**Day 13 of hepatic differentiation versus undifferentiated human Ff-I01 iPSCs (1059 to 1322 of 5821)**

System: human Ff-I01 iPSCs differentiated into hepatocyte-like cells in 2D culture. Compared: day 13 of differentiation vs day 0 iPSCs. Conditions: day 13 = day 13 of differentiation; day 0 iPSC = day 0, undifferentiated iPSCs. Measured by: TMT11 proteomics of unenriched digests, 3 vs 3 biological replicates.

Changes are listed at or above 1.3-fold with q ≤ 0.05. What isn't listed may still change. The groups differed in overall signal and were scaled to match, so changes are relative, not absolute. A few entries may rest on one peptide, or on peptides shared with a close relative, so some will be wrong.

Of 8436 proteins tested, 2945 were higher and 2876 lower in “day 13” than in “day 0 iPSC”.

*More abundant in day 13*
Gene name	Protein	Fold	q
RHOF	Rho-related GTP-binding protein RhoF	5.8x	0.001
PGRMC2	Membrane-associated progesterone receptor component 2	5.8x	4e-05
PECR	Peroxisomal trans-2-enoyl-CoA reductase	5.7x	0.0003
DAG1	Dystroglycan 1	5.7x	4e-05
SLC1A1	Excitatory amino acid transporter 3	5.7x	7e-05
TMEM63B	CSC1-like protein 2	5.7x	0.0001
COL6A1	Collagen alpha-1(VI) chain	5.7x	0.0003
CBX8	Chromobox protein homolog 8	5.7x	0.0003
TRIM14	Tripartite motif-containing protein 14	5.7x	0.0002
ATP5IF1	ATPase inhibitor, mitochondrial	5.7x	0.0001
ADCY6	Adenylate cyclase type 6	5.7x	0.0002
ABCC10	ATP-binding cassette sub-family C member 10	5.7x	0.0002
NSDHL	Sterol-4-alpha-carboxylate 3-dehydrogenase, decarboxylating	5.7x	8e-05
ERP44	Endoplasmic reticulum resident protein 44	5.7x	8e-05
CTAGE5	cTAGE family member 5	5.6x	4e-05
CCPG1	Cell cycle progression protein 1	5.6x	0.04
SOAT2	Sterol O-acyltransferase 2	5.6x	0.003
MARVELD2	MARVEL domain-containing protein 2	5.6x	0.0002
MGST2	Microsomal glutathione S-transferase 2	5.6x	0.0002
ERGIC1	Endoplasmic reticulum-Golgi intermediate compartment protein 1	5.6x	7e-05
ORAI1	Calcium release-activated calcium channel protein 1	5.6x	0.0003
FNDC3B	Fibronectin type III domain-containing protein 3B	5.6x	5e-05
OXSM	3-oxoacyl-[acyl-carrier-protein] synthase, mitochondrial	5.6x	5e-05
SCARF2	Scavenger receptor class F member 2	5.6x	0.0002
MDK	Midkine	5.6x	8e-05
FTL	Ferritin light chain	5.6x	0.0002
TBC1D12	TBC1 domain family member 12	5.6x	0.005
TMEM175	Transmembrane protein 175	5.6x	0.0006
GPX8	Probable glutathione peroxidase 8	5.6x	8e-05
EPT1	Ethanolaminephosphotransferase 1	5.6x	0.0001
SEC61A1	Protein transport protein Sec61 subunit alpha isoform 1	5.5x	0.0001
ACOT1	Acyl-coenzyme A thioesterase 1	5.5x	7e-05
RAB3IL1	Guanine nucleotide exchange factor for Rab-3A	5.5x	0.0001
GPD1	Glycerol-3-phosphate dehydrogenase [NAD(+)], cytoplasmic	5.5x	6e-05
KCNK1	Potassium channel subfamily K member 1	5.5x	0.0004
PLEC	Plectin	5.5x	8e-05
MAT1A	S-adenosylmethionine synthase isoform type-1	5.5x	0.0004
BNIP3	BCL2/adenovirus E1B 19 kDa protein-interacting protein 3	5.5x	0.006
MET	Hepatocyte growth factor receptor	5.5x	0.0003
EPHX1	Epoxide hydrolase 1	5.5x	7e-05
HS2ST1	Heparan sulfate 2-O-sulfotransferase 1	5.5x	7e-05
C6orf89	Bombesin receptor-activated protein C6orf89	5.5x	0.0001
DHRS7	Dehydrogenase/reductase SDR family member 7	5.5x	4e-05
DNMT3L	DNA (cytosine-5)-methyltransferase 3-like	5.5x	0.0002
ACOX1	Peroxisomal acyl-coenzyme A oxidase 1	5.5x	5e-05
F11R	Junctional adhesion molecule A	5.4x	8e-05
LEFTY1	Left-right determination factor 1	5.4x	6e-05
MYO5B	Unconventional myosin-Vb	5.4x	0.0005
ACSF2	Medium-chain acyl-CoA ligase ACSF2, mitochondrial	5.4x	8e-05
DKK4	Dickkopf-related protein 4	5.4x	0.001
ACOT2	Acyl-coenzyme A thioesterase 2, mitochondrial	5.4x	0.0005
SCAP	Sterol regulatory element-binding protein cleavage-activating protein	5.4x	0.0001
PLCD3	1-phosphatidylinositol 4,5-bisphosphate phosphodiesterase delta-3	5.4x	0.0003
C2orf72	Uncharacterized protein C2orf72	5.4x	0.0001
TBL2	Transducin beta-like protein 2	5.4x	5e-05
SLC26A2	Sulfate transporter	5.4x	0.0001
CD81	Tetraspanin	5.4x	5e-05
PC	Pyruvate carboxylase, mitochondrial	5.4x	6e-05
ARMCX3	Armadillo repeat-containing X-linked protein 3	5.4x	4e-05
PDK2	[Pyruvate dehydrogenase (acetyl-transferring)] kinase isozyme 2, mitochondrial	5.4x	0.0005
SLC30A1	Proton-coupled zinc antiporter SLC30A1	5.4x	0.0002
ZHX1	Zinc fingers and homeoboxes protein 1	5.4x	0.002
PLEKHG6	Pleckstrin homology domain-containing family G member 6	5.3x	0.003
FST	Follistatin	5.3x	0.0002
STOM	Stomatin	5.3x	0.0002
SLC35A2	UDP-galactose translocator	5.3x	0.0001
SERPINH1	Serpin H1	5.3x	6e-05
SLC35B2	Adenosine 3'-phospho 5'-phosphosulfate transporter 1	5.3x	5e-05
NPC1L1	NPC1-like intracellular cholesterol transporter 1	5.3x	8e-05
RDH10	Retinol dehydrogenase 10	5.3x	0.0009
SPRYD7	SPRY domain-containing protein 7	5.3x	0.0001
ZNF512B	Zinc finger protein 512B	5.3x	0.0001
LRRC59	Leucine-rich repeat-containing protein 59	5.3x	0.0001
RMND1	Required for meiotic nuclear division protein 1 homolog	5.3x	0.0001
PPT2	Lysosomal thioesterase PPT2	5.3x	0.0001
PLCXD3	PI-PLC X domain-containing protein 3	5.3x	0.003
LRPAP1	Alpha-2-macroglobulin receptor-associated protein	5.3x	0.0001
DNMBP	Dynamin-binding protein	5.3x	9e-05
DHCR24	Delta(24)-sterol reductase	5.3x	0.0003
LNP	Protein lunapark	5.3x	0.0001
EHD1	EH domain-containing protein 1	5.3x	4e-05
DHCR7	7-dehydrocholesterol reductase	5.3x	6e-05
ZFYVE27	Protrudin	5.3x	0.0002
SEL1L	Protein sel-1 homolog 1	5.3x	7e-05
TMEM59	Transmembrane protein 59	5.3x	0.0002
DMD	Dystrophin	5.2x	0.0002
BMPR2	Bone morphogenetic protein receptor type-2	5.2x	0.0005
DEPTOR	DEP domain-containing mTOR-interacting protein	5.2x	0.0002
SLC23A2	Solute carrier family 23 member 2	5.2x	0.0003
PAQR7	Membrane progestin receptor alpha	5.2x	0.0009
SPTBN2	Spectrin beta chain, non-erythrocytic 2	5.2x	7e-05
ARR3	Arrestin-C	5.2x	0.0003
KRTCAP2	Dolichyl-diphosphooligosaccharide--protein glycosyltransferase subunit KCP2	5.2x	0.003
KIAA2013	Uncharacterized protein KIAA2013	5.2x	0.0001
FER1L4	Fer-1-like protein 4	5.2x	0.003
LPCAT3	Lysophospholipid acyltransferase 5	5.2x	0.0002
RER1	Protein RER1	5.2x	0.0001
MACROH2A2	Core histone macro-H2A.2	5.2x	6e-05
FAT1	Protocadherin Fat 1	5.2x	4e-05
GLYCTK	Glycerate kinase	5.2x	0.0004
GALNT12	Polypeptide N-acetylgalactosaminyltransferase 12	5.2x	0.0002
TOR1AIP2	Torsin-1A-interacting protein 2	5.2x	6e-05
ALAS1	5-aminolevulinate synthase, non-specific, mitochondrial	5.2x	4e-05
TEX264	Testis-expressed protein 264	5.2x	0.0002
ABCC4	ATP-binding cassette sub-family C member 4	5.2x	5e-05
TENM4	Teneurin-4	5.2x	0.004
PPL	Periplakin	5.1x	4e-05
NDUFAF8	NADH dehydrogenase [ubiquinone] 1 alpha subcomplex assembly factor 8	5.1x	0.0009
CIB1	Calcium and integrin-binding protein 1	5.1x	0.0004
DPP4	Dipeptidyl peptidase 4	5.1x	0.0008
DPY19L1	Protein C-mannosyl-transferase DPY19L1	5.1x	0.0001
ST3GAL1	CMP-N-acetylneuraminate-beta-galactosamide-alpha-2,3-sialyltransferase 1	5.1x	0.0009
TMCO3	Transmembrane and coiled-coil domain-containing protein 3	5.1x	0.0001
LMBRD1	Lysosomal cobalamin transport escort protein LMBD1	5.1x	0.0001
LAMC1	Laminin subunit gamma-1	5.1x	4e-05
RHBDF2	Inactive rhomboid protein 2	5.1x	0.0001
EPHB3	Ephrin type-B receptor 3	5.1x	0.001
SLC31A1	High affinity copper uptake protein 1	5.1x	0.0001
CHSY3	Chondroitin sulfate synthase 3	5.1x	0.0009
GPC6	Glypican-6	5.1x	6e-05
B3GAT3	Galactosylgalactosylxylosylprotein 3-beta-glucuronosyltransferase 3	5.1x	0.0001
NECTIN2	Nectin-2	5.1x	5e-05
TRAM1	Translocating chain-associated membrane protein 1	5.1x	0.0002
ESPN	Espin	5.1x	0.01
PLXNC1	Plexin-C1	5.1x	0.001
CLN8	Protein CLN8	5.1x	0.005
TMEM51	Transmembrane protein 51	5.1x	0.0005
SDHAF1	Succinate dehydrogenase assembly factor 1, mitochondrial	5.1x	0.003
ERMP1	Endoplasmic reticulum metallopeptidase 1	5.1x	5e-05
SLC12A7	Solute carrier family 12 member 7	5.1x	8e-05
CCDC141	Coiled-coil domain-containing protein 141	5.1x	7e-05
ACP2	Lysosomal acid phosphatase	5.1x	8e-05

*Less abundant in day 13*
Gene	Protein	Fold	q
C19orf66	UPF0515 protein C19orf66	3.9x	0.0005
BCCIP	BRCA2 and CDKN1A-interacting protein	3.9x	8e-05
XPO1	Exportin-1	3.9x	7e-05
EIF1B	Eukaryotic translation initiation factor 1b	3.9x	0.0006
ARMC9	LisH domain-containing protein ARMC9	3.9x	0.0002
PKMYT1	Membrane-associated tyrosine- and threonine-specific cdc2-inhibitory kinase	3.9x	0.002
BCAR1	Breast cancer anti-estrogen resistance protein 1	3.8x	0.001
TTC27	Tetratricopeptide repeat protein 27	3.8x	9e-05
MEMO1	Protein MEMO1	3.8x	0.002
LRRC40	Leucine-rich repeat-containing protein 40	3.8x	7e-05
NAP1L1	Nucleosome assembly protein 1-like 1	3.8x	9e-05
MAD2L1	Mitotic spindle assembly checkpoint protein MAD2A	3.8x	9e-05
TSEN15	tRNA-splicing endonuclease subunit Sen15	3.8x	0.0004
SET	Protein SET	3.8x	5e-05
MSH6	DNA mismatch repair protein Msh6	3.8x	5e-05
PRPF40B	Pre-mRNA-processing factor 40 homolog B	3.8x	0.0003
TALDO1	Transaldolase	3.8x	7e-05
CBR1	Carbonyl reductase [NADPH] 1	3.8x	0.0002
QTRT2	Queuine tRNA-ribosyltransferase accessory subunit 2	3.8x	0.0001
PRPSAP2	Phosphoribosyl pyrophosphate synthase-associated protein 2	3.8x	0.0002
PRMT3	Protein arginine N-methyltransferase 3	3.8x	8e-05
NMRAL1	NmrA-like family domain-containing protein 1	3.8x	0.0004
NTPCR	Cancer-related nucleoside-triphosphatase	3.8x	5e-05
DCTPP1	dCTP pyrophosphatase 1	3.8x	0.0002
PPCDC	Phosphopantothenoylcysteine decarboxylase	3.8x	0.001
NME7	Nucleoside diphosphate kinase homolog 7	3.8x	0.0003
ZYX	Zyxin	3.8x	0.0007
UBLCP1	Ubiquitin-like domain-containing CTD phosphatase 1	3.8x	0.0003
PFN2	Profilin	3.8x	0.0002
TANGO6	Transport and Golgi organization protein 6 homolog	3.8x	0.006
PTGES3	Prostaglandin E synthase 3	3.8x	5e-05
MMS22L	Protein MMS22-like	3.8x	0.002
TBC1D15	TBC1 domain family member 15	3.8x	0.0001
PHAX	Phosphorylated adapter RNA export protein	3.8x	0.0002
RFLNB	Refilin-B	3.8x	0.004
CFDP1	Craniofacial development protein 1	3.8x	0.0003
TUBA1B	Tubulin alpha-1B chain	3.7x	0.0003
PSME3IP1	PSME3-interacting protein	3.7x	0.0002
IMPDH2	Inosine-5'-monophosphate dehydrogenase 2	3.7x	6e-05
GSTM4	Glutathione S-transferase Mu 4	3.7x	0.02
MRFAP1	MORF4 family-associated protein 1	3.7x	0.0004
RNF114	E3 ubiquitin-protein ligase RNF114	3.7x	0.0002
AARSD1	Alanyl-tRNA editing protein Aarsd1	3.7x	7e-05
NTHL1	Endonuclease III-like protein 1	3.7x	0.0002
GPATCH4	G patch domain-containing protein 4	3.7x	0.0001
CKAP2	Cytoskeleton-associated protein 2	3.7x	0.001
NT5DC1	5'-nucleotidase domain-containing protein 1	3.7x	0.0003
WDR76	WD repeat-containing protein 76	3.7x	0.01
TCEAL4	Transcription elongation factor A protein-like 4	3.7x	0.002
TTC26	Intraflagellar transport protein 56	3.7x	0.001
STK33	Serine/threonine-protein kinase 33	3.7x	0.005
CCDC177	Coiled-coil domain-containing protein 177	3.7x	0.01
YWHAB	14-3-3 protein beta/alpha	3.7x	7e-05
KIF1A	Kinesin-like protein KIF1A	3.7x	0.0001
CELSR2	Cadherin EGF LAG seven-pass G-type receptor 2	3.7x	0.01
RNASEH2C	Ribonuclease H2 subunit C	3.7x	0.002
REXO2	Oligoribonuclease, mitochondrial	3.7x	7e-05
DCPS	m7GpppX diphosphatase	3.7x	0.0001
UGT8	2-hydroxyacylsphingosine 1-beta-galactosyltransferase	3.7x	0.006
NCAPH2	Condensin-2 complex subunit H2	3.7x	0.0009
PRUNE1	Exopolyphosphatase PRUNE1	3.7x	0.0009
OARD1	O-acetyl-ADP-ribose deacetylase 1	3.7x	7e-05
TBPL1	TATA box-binding protein-like 1	3.7x	0.001
CA14	Carbonic anhydrase 14	3.7x	0.0003
EIF2AK4	eIF-2-alpha kinase GCN2	3.7x	0.0002
CENPO	Centromere protein O	3.7x	0.002
MSH2	DNA mismatch repair protein Msh2	3.7x	5e-05
WDR35	WD repeat-containing protein 35	3.7x	0.002
SSRP1	FACT complex subunit SSRP1	3.7x	7e-05
WRN	Bifunctional 3'-5' exonuclease/ATP-dependent helicase WRN	3.7x	0.0003
ADAL	Adenosine deaminase-like protein	3.7x	0.01
RGPD5	RANBP2-like and GRIP domain-containing protein 5/6	3.6x	0.005
LDHB	L-lactate dehydrogenase B chain	3.6x	0.0001
CSRP2	Cysteine and glycine-rich protein 2	3.6x	8e-05
PGAM1	Phosphoglycerate mutase 1	3.6x	0.0002
ZSWIM9	Uncharacterized protein ZSWIM9	3.6x	0.02
PKIG	cAMP-dependent protein kinase inhibitor gamma	3.6x	0.001
ARPP19	cAMP-regulated phosphoprotein 19	3.6x	0.0003
WDR77	Methylosome protein WDR77	3.6x	0.0001
ETAA1	Ewing's tumor-associated antigen 1	3.6x	0.02
NAA15	N-alpha-acetyltransferase 15, NatA auxiliary subunit	3.6x	8e-05
FHOD1	FH1/FH2 domain-containing protein 1	3.6x	0.0002
JAM3	Junctional adhesion molecule C	3.6x	0.03
XPOT	Exportin-T	3.6x	9e-05
ABCE1	ATP-binding cassette sub-family E member 1	3.6x	6e-05
TRIM2	Tripartite motif-containing protein 2	3.6x	0.0002
IMPDH1	Inosine-5-monophosphate dehydrogenase	3.6x	0.01
GK	Glycerol kinase	3.6x	0.0005
RFC3	Replication factor C subunit 3	3.6x	7e-05
TTC4	Tetratricopeptide repeat protein 4	3.6x	8e-05
TXNDC9	Thioredoxin domain-containing protein 9	3.6x	0.0003
HAUS6	HAUS augmin-like complex subunit 6	3.6x	0.0002
TCEA1	Transcription elongation factor A protein 1	3.6x	7e-05
IPO5	Importin-5	3.6x	5e-05
NUDT3	Diphosphoinositol polyphosphate phosphohydrolase 1	3.6x	0.0002
RAB34	Ras-related protein Rab-34, isoform NARR	3.6x	0.002
PPP5C	Serine/threonine-protein phosphatase	3.6x	7e-05
KLHDC4	Kelch domain-containing protein 4	3.6x	0.0003
HN1	Hematological and neurological expressed 1 protein	3.6x	0.0002
CBL	E3 ubiquitin-protein ligase CBL	3.6x	7e-05
YWHAQ	14-3-3 protein theta	3.6x	0.0001
ZBED5	Zinc finger BED domain-containing protein 5	3.6x	0.003
EXO1	Exonuclease 1	3.6x	0.008
PPP6C	Serine/threonine-protein phosphatase 6 catalytic subunit	3.6x	0.0001
PTMA	Prothymosin alpha	3.6x	0.0001
NUDT11	Diphosphoinositol polyphosphate phosphohydrolase 3-beta	3.6x	7e-05
CHORDC1	Cysteine and histidine-rich domain-containing protein 1	3.6x	6e-05
XPO4	Exportin-4	3.6x	0.0002
KSR1	Kinase suppressor of Ras 1	3.6x	0.0004
PAWR	PRKC apoptosis WT1 regulator protein	3.6x	9e-05
TXLNG	Gamma-taxilin	3.5x	8e-05
HMBS	Porphobilinogen deaminase	3.5x	0.0001
NDRG3	Protein NDRG3	3.5x	0.0002
PFDN4	Prefoldin subunit 4	3.5x	0.0001
HN1L	Hematological and neurological expressed 1-like protein	3.5x	0.0002
TRMT112	Multifunctional methyltransferase subunit TRM112-like protein	3.5x	0.0001
TERF1	Telomeric repeat-binding factor 1	3.5x	0.0004
IMPACT	Protein IMPACT	3.5x	0.0002
JPT2	Jupiter microtubule associated homolog 2	3.5x	0.0001
CENPU	Centromere protein U	3.5x	0.008
UBA3	NEDD8-activating enzyme E1 catalytic subunit	3.5x	0.0001
IMPA1	Inositol monophosphatase 1	3.5x	0.0002
NCAPD3	Condensin-2 complex subunit D3	3.5x	0.002
PPP2CA	Serine/threonine-protein phosphatase 2A catalytic subunit alpha isoform	3.5x	0.0004
DPH2	2-(3-amino-3-carboxypropyl)histidine synthase subunit 2	3.5x	0.0002
RABL2B	Rab-like protein 2B	3.5x	0.0002
STAT5B	Signal transducer and activator of transcription 5B	3.5x	0.0004
HMGB1	High mobility group protein B1	3.5x	0.0002
SRM	Spermidine synthase	3.5x	8e-05
EFL1	Elongation factor-like GTPase 1	3.5x	0.0001
GSPT2	Eukaryotic peptide chain release factor GTP-binding subunit ERF3B	3.5x	0.0002
SAE1	SUMO-activating enzyme subunit 1	3.5x	0.0001